## PA3212 (Probable ATP-binding component of ABC transporter) in Pseudomonas aeruginosa [Q9HZ28]

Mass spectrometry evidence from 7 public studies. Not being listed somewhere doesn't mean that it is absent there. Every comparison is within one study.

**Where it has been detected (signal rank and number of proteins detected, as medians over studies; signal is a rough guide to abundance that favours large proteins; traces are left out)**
cultured cells (Pseudomonas aeruginosa with Pseudomonas phage WCHPA-P1) | rank 1500 of 3400 (1 study)
cultured cells | rank 2100 of 3800 (4 studies, 2100 to 2500)
cultured cells (Pseudomonas aeruginosa with Pseudomonas phage phiKZ) | rank 2200 of 3300 (1 study)

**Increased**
carbenicillin (4 h) vs untreated 4 h control, in Pseudomonas aeruginosa clinical isolate LESB58 grown in cation-adjusted Mueller-Hinton broth: 3-fold (n=4)
oxaborole-resistant mutant 11 vs wild type, in Pseudomonas aeruginosa cultured in LB medium to early stationary phase: 1.6-fold (n=4)